**mrps35 Small ribosomal subunit protein mS45, Neurospora crassa [Q7SHB2]**

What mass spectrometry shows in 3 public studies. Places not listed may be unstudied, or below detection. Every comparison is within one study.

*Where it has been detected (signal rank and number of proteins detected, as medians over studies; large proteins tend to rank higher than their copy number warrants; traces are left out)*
- mycelium: no. 950 of 3600 (1 study)
- cultured cells: no. 1000 of 3200 (2 studies, 620 to 1400)
- conidia: no. 1400 of 3600 (1 study)